GLYMA_07G020000, Ribosomal protein L30 ferredoxin-like fold domain-containing protein, Glycine max

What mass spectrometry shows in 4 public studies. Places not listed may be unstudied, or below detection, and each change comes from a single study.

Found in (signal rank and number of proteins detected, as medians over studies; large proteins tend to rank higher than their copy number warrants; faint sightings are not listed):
- root — no. 57 of 5500 (1 study)
- radicle — no. 76 of 3100 (1 study)
- leaf — no. 300 of 4500 (2 studies, 280 to 320)